**JEQ12_014498 (T-complex protein 1 subunit beta) in Ovis aries**

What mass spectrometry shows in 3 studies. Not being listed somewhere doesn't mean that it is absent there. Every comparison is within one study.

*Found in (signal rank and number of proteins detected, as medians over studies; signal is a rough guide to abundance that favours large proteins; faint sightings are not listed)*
- sperm [rank 88 of 580 (1 study)]
- lymphatic muscle cells [rank 110 of 770 (1 study)]
- liver [rank 410 of 4800 (1 study)]